Apis mellifera Hex70a (Hexamerin 70a) [A0A8U0WQF3]

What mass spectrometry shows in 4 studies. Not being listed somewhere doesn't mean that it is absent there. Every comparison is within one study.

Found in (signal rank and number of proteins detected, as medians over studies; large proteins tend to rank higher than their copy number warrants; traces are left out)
  venom; rank 30 of 450 (1 study)
  antenna; rank 110 of 380 (1 study)
  whole body; rank 250 of 1700 (1 study)
  sperm; rank 1000 of 3400 (1 study)